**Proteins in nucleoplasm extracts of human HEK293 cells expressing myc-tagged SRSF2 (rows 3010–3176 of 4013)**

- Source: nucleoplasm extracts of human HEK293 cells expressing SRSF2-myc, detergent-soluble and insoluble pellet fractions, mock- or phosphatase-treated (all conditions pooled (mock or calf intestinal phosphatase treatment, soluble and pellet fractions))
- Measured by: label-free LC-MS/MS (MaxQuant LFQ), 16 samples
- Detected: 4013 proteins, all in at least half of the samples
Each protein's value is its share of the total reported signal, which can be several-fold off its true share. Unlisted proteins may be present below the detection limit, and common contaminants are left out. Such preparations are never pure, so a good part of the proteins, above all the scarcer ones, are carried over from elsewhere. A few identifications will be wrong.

3010. CDC42BPA [Q5VT25] — 31 ppm, seen in 11 of 16, usual location: cytoplasm and cell projection
3011. ZNF687 [Q8N1G0] — 31 ppm, seen in 10 of 16, usual location: cytoplasm and nucleus
3012. CPS1 [P31327] — 31 ppm, usual location: mitochondrion and nucleus
3013. VARS2 [Q5ST30] — 31 ppm, usual location: mitochondrion
3014. WRNIP1 [Q96S55] — 31 ppm, seen in 13 of 16, usual location: nucleus and cytoplasm
3015. CPNE8 [Q86YQ8] — 31 ppm, seen in 9 of 16
3016. FAHD2A/FAHD2B [Q96GK7] — 31 ppm, seen in 13 of 16, usual location: mitochondrion
3017. GPATCH4 [Q5T3I0] — 31 ppm, seen in 10 of 16
3018. CUL5 [Q93034] — 31 ppm, seen in 14 of 16, usual location: nucleus
3019. LIN7A [O14910] — 31 ppm, seen in 15 of 16, usual location: cell membrane and basolateral cell membrane
3020. CEP131 [Q9UPN4] — 31 ppm, seen in 12 of 16, usual location: cytoplasm and cytoskeleton
3021. UBL4A [P11441] — 31 ppm, usual location: cytoplasm and cytosol
3022. KDM2A [Q9Y2K7] — 31 ppm, seen in 15 of 16, usual location: nucleus and nucleoplasm
3023. LYRM7 [Q5U5X0] — 31 ppm, seen in 11 of 16, usual location: mitochondrion
3024. ATAD3A [Q9NVI7] — 31 ppm, seen in 11 of 16, usual location: mitochondrion
3025. UBA6 [A0AVT1] — 31 ppm, seen in 12 of 16
3026. AAMP [Q13685] — 31 ppm, seen in 10 of 16, usual location: cell membrane and cytoplasm
3027. BRD9 [Q9H8M2] — 31 ppm, seen in 11 of 16, usual location: nucleus
3028. USP19 [O94966] — 30 ppm, usual location: endoplasmic reticulum
3029. NFXL1 [Q6ZNB6] — 30 ppm, seen in 9 of 16, usual location: membrane
3030. EPC2 [Q52LR7] — 30 ppm, seen in 9 of 16, usual location: nucleus
3031. UBAC2 [Q8NBM4] — 30 ppm, seen in 8 of 16, usual location: endoplasmic reticulum
3032. NPTN [Q9Y639] — 30 ppm, usual location: cell membrane and postsynaptic density
3033. CDKAL1 [Q5VV42] — 30 ppm, seen in 13 of 16, usual location: endoplasmic reticulum
3034. SYPL1 [Q16563] — 30 ppm, seen in 8 of 16, usual location: cytoplasmic vesicle membrane and melanosome
3035. FAR1 [Q8WVX9] — 30 ppm, seen in 8 of 16, usual location: peroxisome
3036. HSD17B11 [Q8NBQ5] — 30 ppm, seen in 12 of 16, usual location: endoplasmic reticulum and lipid droplet
3037. TRMU [O75648] — 30 ppm, seen in 12 of 16, usual location: mitochondrion
3038. NVL [O15381] — 30 ppm, seen in 15 of 16, usual location: nucleus and nucleoplasm
3039. HPF1 [Q9NWY4] — 30 ppm, seen in 15 of 16, usual location: chromosome and nucleus
3040. ALAS1 [P13196] — 30 ppm, seen in 15 of 16, usual location: mitochondrion
3041. IPO8 [O15397] — 30 ppm, seen in 11 of 16, usual location: cytoplasm and nucleus
3042. GCN1 [Q92616] — 30 ppm, seen in 13 of 16, usual location: cytoplasm
3043. CUTC [Q9NTM9] — 30 ppm, seen in 9 of 16, usual location: cytoplasm and nucleus
3044. IST1 [P53990] — 30 ppm, seen in 10 of 16, usual location: cytoplasmic vesicle and cytoplasm
3045. IPO9 [Q96P70] — 30 ppm, seen in 14 of 16, usual location: cytoplasm and nucleus
3046. QTRT1 [Q9BXR0] — 30 ppm, seen in 8 of 16, usual location: cytoplasm and mitochondrion
3047. NSUN5 [Q96P11] — 30 ppm, usual location: nucleus and nucleolus
3048. RAD51AP1 [Q96B01] — 30 ppm, seen in 9 of 16, usual location: chromosome and nucleus
3049. EXO1 [Q9UQ84] — 30 ppm, seen in 12 of 16, usual location: nucleus
3050. SHPRH [Q149N8] — 30 ppm, seen in 10 of 16
3051. SEC23B [Q15437] — 30 ppm, seen in 15 of 16, usual location: cytoplasmic vesicle and copii-coated vesicle membrane
3052. TMEM192 [Q8IY95] — 30 ppm, seen in 12 of 16, usual location: lysosome and late endosome
3053. FN3KRP [Q9HA64] — 30 ppm, seen in 10 of 16
3054. ARF5 [P84085] — 30 ppm, seen in 13 of 16, usual location: Golgi and cytoplasm
3055. ZNF787 [Q6DD87] — 30 ppm, seen in 15 of 16, usual location: nucleus
3056. AP3M1 [Q9Y2T2] — 30 ppm, seen in 13 of 16, usual location: Golgi and cytoplasmic vesicle membrane
3057. NUB1 [Q9Y5A7] — 30 ppm, seen in 13 of 16, usual location: nucleus
3058. GPAT4 [Q86UL3] — 30 ppm, seen in 13 of 16, usual location: endoplasmic reticulum
3059. RAB9A [P51151] — 30 ppm, seen in 11 of 16, usual location: cell membrane and endoplasmic reticulum
3060. OS9 [Q13438] — 30 ppm, seen in 9 of 16, usual location: endoplasmic reticulum
3061. YIF1B [Q5BJH7] — 30 ppm, seen in 8 of 16, usual location: endoplasmic reticulum and Golgi
3062. ZYX [Q15942] — 30 ppm, seen in 13 of 16, usual location: cytoplasm and cytoskeleton
3063. PPP4R3B [Q5MIZ7] — 30 ppm, seen in 9 of 16, usual location: cytoplasm and cytoskeleton
3064. UQCC1 [Q9NVA1] — 30 ppm, seen in 13 of 16, usual location: mitochondrion and cytoplasmic vesicle
3065. NEMF [O60524] — 30 ppm, usual location: cytoplasm and cytosol
3066. ENDOG [Q14249] — 30 ppm, seen in 15 of 16, usual location: mitochondrion
3067. MED7 [O43513] — 29 ppm, seen in 14 of 16, usual location: nucleus
3068. NT5DC1 [Q5TFE4] — 29 ppm, seen in 10 of 16
3069. BABAM1 [Q9NWV8] — 29 ppm, seen in 14 of 16, usual location: cytoplasm and nucleus
3070. ERLEC1 [Q96DZ1] — 29 ppm, seen in 11 of 16, usual location: endoplasmic reticulum
3071. NUP35 [Q8NFH5] — 29 ppm, usual location: nucleus and nuclear pore complex
3072. PTPN2 [P17706] — 29 ppm, seen in 14 of 16, usual location: endoplasmic reticulum and nucleus
3073. DGUOK [Q16854] — 29 ppm, seen in 8 of 16, usual location: mitochondrion
3074. ARNT [P27540] — 29 ppm, seen in 13 of 16, usual location: nucleus
3075. NCK2 [O43639] — 29 ppm, seen in 9 of 16, usual location: cytoplasm and endoplasmic reticulum
3076. UNC119B [A6NIH7] — 29 ppm, seen in 8 of 16, usual location: cell projection and cilium
3077. Ankyrin-2 [A0A5F9ZH30] — 29 ppm, seen in 15 of 16
3078. MSL3 [Q8N5Y2] — 29 ppm, usual location: nucleus
3079. SMYD5 [Q6GMV2] — 29 ppm, seen in 8 of 16, usual location: cytoplasm
3080. KPNA6 [O60684] — 29 ppm
3081. KMT2B [Q9UMN6] — 29 ppm, seen in 11 of 16, usual location: nucleus
3082. INTS10 [Q9NVR2] — 29 ppm, seen in 13 of 16, usual location: nucleus
3083. KAT2A [Q92830] — 29 ppm, seen in 12 of 16, usual location: nucleus and chromosome
3084. MAN1A2 [O60476] — 29 ppm, seen in 9 of 16, usual location: Golgi
3085. TCF20 [Q9UGU0] — 29 ppm, seen in 15 of 16, usual location: nucleus
3086. CCNB2 [O95067] — 29 ppm, seen in 12 of 16
3087. HMG20B [Q9P0W2] — 29 ppm, seen in 12 of 16, usual location: nucleus and chromosome
3088. CARHSP1 [Q9Y2V2] — 29 ppm, seen in 8 of 16, usual location: cytoplasm and p-body
3089. AFG2A [Q8NB90] — 29 ppm, seen in 12 of 16, usual location: cytoplasm and mitochondrion
3090. HSDL1 [Q3SXM5] — 29 ppm, seen in 13 of 16, usual location: mitochondrion
3091. WDR55 [Q9H6Y2] — 29 ppm, seen in 12 of 16, usual location: nucleus and nucleolus
3092. BARD1 [Q99728] — 29 ppm, seen in 12 of 16, usual location: nucleus
3093. MIX23 [Q4VC31] — 29 ppm, seen in 8 of 16
3094. WASHC4 [Q2M389] — 29 ppm, seen in 14 of 16, usual location: early endosome
3095. SERF2 [P84101] — 29 ppm, seen in 8 of 16
3096. NR2C2AP [Q86WQ0] — 29 ppm, seen in 10 of 16, usual location: nucleus
3097. Splicing [H7C0N4] — 29 ppm
3098. UBP1 [Q9NZI7] — 29 ppm, usual location: nucleus
3099. ZGPAT [Q8N5A5] — 29 ppm, seen in 15 of 16, usual location: nucleus
3100. BAG3 [O95817] — 29 ppm, seen in 10 of 16, usual location: nucleus and cytoplasm
3101. EXOC5 [O00471] — 29 ppm, seen in 13 of 16, usual location: cytoplasm and midbody
3102. CARS1 [P49589] — 29 ppm, usual location: cytoplasm
3103. UBQLN1 [Q9UMX0] — 29 ppm, seen in 8 of 16, usual location: cytoplasm and nucleus
3104. STX18 [Q9P2W9] — 29 ppm, seen in 8 of 16, usual location: endoplasmic reticulum and Golgi
3105. FTO [Q9C0B1] — 29 ppm, seen in 14 of 16, usual location: nucleus and cytoplasm
3106. MON2 [Q7Z3U7] — 29 ppm, seen in 11 of 16, usual location: early endosome membrane
3107. ECSIT [Q9BQ95] — 28 ppm, seen in 12 of 16, usual location: cytoplasm and nucleus
3108. STAT3 [P40763] — 28 ppm, seen in 15 of 16, usual location: cytoplasm and nucleus
3109. SLC16A10 [Q8TF71] — 28 ppm, seen in 9 of 16, usual location: cell membrane and basolateral cell membrane
3110. PHF12 [Q96QT6] — 28 ppm, seen in 9 of 16, usual location: nucleus
3111. CDC42BPB [Q9Y5S2] — 28 ppm, seen in 13 of 16, usual location: cytoplasm and cell membrane
3112. NT5C3A [Q9H0P0] — 28 ppm, seen in 14 of 16, usual location: cytoplasm and endoplasmic reticulum
3113. CIAO2B [Q9Y3D0] — 28 ppm, seen in 14 of 16, usual location: nucleus and cytoplasm
3114. CD99L2 [Q8TCZ2] — 28 ppm, usual location: cell membrane and cell junction
3115. SAMHD1 [Q9Y3Z3] — 28 ppm, seen in 12 of 16, usual location: nucleus and chromosome
3116. ARHGAP17 [Q68EM7] — 28 ppm, seen in 14 of 16, usual location: membrane and cytoplasm
3117. NCAPG2 [Q86XI2] — 28 ppm, seen in 10 of 16, usual location: nucleus
3118. DDX28 [Q9NUL7] — 28 ppm, seen in 9 of 16, usual location: nucleus and mitochondrion
3119. TBC1D13 [Q9NVG8] — 28 ppm, usual location: membrane and cytoplasm
3120. CIT [O14578] — 28 ppm, seen in 13 of 16, usual location: cytoplasm
3121. ZNF579 [Q8NAF0] — 28 ppm, seen in 15 of 16, usual location: nucleus
3122. UGDH [O60701] — 28 ppm, seen in 15 of 16
3123. NR2F1 [P10589] — 28 ppm, seen in 11 of 16, usual location: nucleus
3124. PRPSAP2 [O60256] — 28 ppm, seen in 15 of 16
3125. TRIOBP [Q9H2D6] — 28 ppm, usual location: nucleus and cytoplasm
3126. TADA2A [O75478] — 28 ppm, seen in 12 of 16, usual location: nucleus and chromosome
3127. SLC25A11 [Q02978] — 28 ppm, seen in 9 of 16, usual location: mitochondrion
3128. TRMT11 [Q7Z4G4] — 28 ppm, seen in 10 of 16, usual location: cytoplasm
3129. CCDC22 [O60826] — 28 ppm, seen in 13 of 16, usual location: endosome and cytoplasm
3130. PTPN11 [Q06124] — 28 ppm, seen in 11 of 16, usual location: cytoplasm and nucleus
3131. EPN1 [Q9Y6I3] — 28 ppm, seen in 11 of 16, usual location: cytoplasm and cell membrane
3132. DPH5 [Q9H2P9] — 28 ppm, seen in 8 of 16
3133. PI4K2A [Q9BTU6] — 28 ppm, seen in 9 of 16, usual location: Golgi and membrane raft
3134. YTHDC2 [Q9H6S0] — 28 ppm, seen in 12 of 16, usual location: cytoplasm and perinuclear region
3135. EIF2B4 [Q9UI10] — 27 ppm, seen in 11 of 16, usual location: cytoplasm and cytosol
3136. SDHAF3 [Q9NRP4] — 27 ppm, seen in 15 of 16, usual location: mitochondrion
3137. PPP1R9B [Q96SB3] — 27 ppm, seen in 13 of 16, usual location: cytoplasm and cytoskeleton
3138. TMED3 [Q9Y3Q3] — 27 ppm, seen in 8 of 16, usual location: endoplasmic reticulum and Golgi
3139. MICALL1 [Q8N3F8] — 27 ppm, seen in 13 of 16, usual location: recycling endosome membrane and late endosome membrane
3140. FAM241B [Q96D05] — 27 ppm, seen in 12 of 16, usual location: membrane
3141. FAM91A1 [Q658Y4] — 27 ppm, seen in 10 of 16, usual location: Golgi and cytoplasmic vesicle
3142. SETD3 [Q86TU7] — 27 ppm, usual location: cytoplasm and nucleus
3143. CIC [Q96RK0] — 27 ppm, seen in 14 of 16, usual location: nucleus
3144. PCIF1 [Q9H4Z3] — 27 ppm, seen in 11 of 16, usual location: nucleus
3145. PLCB3 [Q01970] — 27 ppm, seen in 14 of 16, usual location: cytoplasm and membrane
3146. MTA3 [Q9BTC8] — 27 ppm, seen in 13 of 16, usual location: nucleus and cytoplasm
3147. PTRH1 [Q86Y79] — 27 ppm, seen in 11 of 16
3148. CLYBL [Q8N0X4] — 27 ppm, seen in 11 of 16, usual location: mitochondrion
3149. PARP2 [Q9UGN5] — 27 ppm, seen in 15 of 16, usual location: nucleus and chromosome
3150. MICU1 [Q9BPX6] — 27 ppm, usual location: mitochondrion
3151. ATP6AP2 [O75787] — 27 ppm, seen in 11 of 16, usual location: endoplasmic reticulum and lysosome
3152. CLUH [O75153] — 27 ppm, seen in 13 of 16, usual location: cytoplasm and cytoplasmic granule
3153. ASF1B [Q9NVP2] — 27 ppm, seen in 11 of 16, usual location: nucleus and cytoplasm
3154. SEC24B [O95487] — 27 ppm, usual location: cytoplasmic vesicle and copii-coated vesicle membrane
3155. NUSAP1 [Q9BXS6] — 27 ppm, seen in 13 of 16, usual location: cytoplasm and nucleus
3156. FLYWCH2 [Q96CP2] — 27 ppm, seen in 12 of 16
3157. NPC1 [O15118] — 27 ppm, seen in 10 of 16, usual location: late endosome membrane and lysosome
3158. KDM1B [Q8NB78] — 27 ppm, usual location: nucleus and chromosome
3159. PMFBP1 [Q8TBY8] — 27 ppm, seen in 12 of 16, usual location: cell projection and cilium
3160. ZCCHC3 [Q9NUD5] — 27 ppm, seen in 10 of 16, usual location: cytoplasm
3161. TACC3 [Q9Y6A5] — 27 ppm, seen in 12 of 16, usual location: cytoplasm and cytoskeleton
3162. ANKRD28 [O15084] — 27 ppm, seen in 9 of 16, usual location: nucleus and nucleoplasm
3163. AFG3L2 [Q9Y4W6] — 27 ppm, seen in 10 of 16, usual location: mitochondrion
3164. CHD8 [Q9HCK8] — 27 ppm, seen in 14 of 16, usual location: nucleus
3165. TFDP1 [Q14186] — 27 ppm, seen in 14 of 16, usual location: nucleus and cytoplasm
3166. NSMCE2 [Q96MF7] — 27 ppm, seen in 14 of 16, usual location: nucleus and chromosome
3167. GOLM1 [Q8NBJ4] — 27 ppm, seen in 12 of 16, usual location: Golgi
3168. CCDC50 [Q8IVM0] — 27 ppm, seen in 8 of 16, usual location: cytoplasm
3169. COPS7A [Q9UBW8] — 27 ppm, seen in 15 of 16, usual location: cytoplasm and nucleus
3170. NSMCE3 [Q96MG7] — 27 ppm, usual location: cytoplasm and nucleus
3171. LENG1 [Q96BZ8] — 27 ppm, seen in 12 of 16
3172. GPALPP1 [Q8IXQ4] — 27 ppm, seen in 12 of 16
3173. ARHGAP5 [Q13017] — 27 ppm, seen in 15 of 16, usual location: cytoplasm and cell membrane
3174. MAPT [P10636] — 26 ppm, seen in 9 of 16, usual location: cytoplasm and cytosol
3175. NOC4L [Q9BVI4] — 26 ppm, seen in 10 of 16, usual location: nucleus and nucleolus
3176. ERMP1 [Q7Z2K6] — 26 ppm, seen in 11 of 16, usual location: endoplasmic reticulum